Title: SM 14:0;O2

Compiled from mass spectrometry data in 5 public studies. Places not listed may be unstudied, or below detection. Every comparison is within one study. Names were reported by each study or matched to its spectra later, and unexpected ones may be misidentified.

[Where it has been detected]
• liver (Mus musculus) [3 studies]
• epididymal adipose tissue (Mus musculus) [1 study]
• cerebral cortex (Mus musculus) [1 study]
• retina (Mus musculus) [1 study]
• choroid/RPE (Mus musculus) [1 study]

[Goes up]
• cerebral cortex of male C57BL/6J mice | aged (112 weeks) vs young (8 weeks) | 2× (n=5)